== Gallus gallus PDCD6IP (BRO1 domain-containing protein) ==

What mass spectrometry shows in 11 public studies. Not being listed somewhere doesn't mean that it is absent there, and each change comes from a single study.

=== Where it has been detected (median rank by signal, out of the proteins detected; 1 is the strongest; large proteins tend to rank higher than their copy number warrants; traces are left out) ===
- bursa of Fabricius (Gallus gallus with Reticuloendotheliosis virus)	rank 81 of 5600 (1 study)
- embryonic fibroblasts	rank 190 of 2300 (1 study)
- DT40 cells	rank 310 of 5100 (2 studies, 220 to 400)
- midbrain	rank 520 of 5800 (1 study)
- chondrogenic micromass culture	rank 580 of 5900 (1 study)
- brain	rank 810 of 6300 (1 study)
- skeletal muscle	rank 410 of 1000 (1 study)
- liver	rank 1000 of 3300 (2 studies, 760 to 1300)

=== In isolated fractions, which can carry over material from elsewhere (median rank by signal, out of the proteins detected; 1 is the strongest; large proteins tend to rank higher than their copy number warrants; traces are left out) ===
- pectoralis major muscle, sarcoplasmic reticulum	rank 220 of 1700 (1 study)
- DT40 cells, chromatin	rank 1200 of 5700 (1 study)

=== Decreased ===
- day 6 vs day 1 of chondrogenic culture — chondrogenic micromass cultures from chicken embryonic limb bud chondroprogenitor cells — 1.6x (n=3)

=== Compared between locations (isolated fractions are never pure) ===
- migrasomes (collagen) vs cell body — Gallus gallus embryo cells — 1.5x lower (n=3)
- migrasomes (trypsin) vs cell body — Gallus gallus embryo cells — 1.5x lower (n=2)